small monomeric GTPase (rap2b) in Danio rerio [Q7SY59]

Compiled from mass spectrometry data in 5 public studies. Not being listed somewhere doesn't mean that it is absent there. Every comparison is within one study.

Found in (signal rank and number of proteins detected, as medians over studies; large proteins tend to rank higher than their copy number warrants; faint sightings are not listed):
- endothelial cells	no. 1300 of 2000 (1 study)
- larval trunk	no. 2400 of 6800 (1 study)
- PAC2 cells	no. 2600 of 6400 (1 study)
- sperm	no. 2400 of 4700 (1 study)

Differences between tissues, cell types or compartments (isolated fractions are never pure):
- lens nucleus vs lens cortex [lens of adult wild-type AB zebrafish]: 2.6x higher (n=3)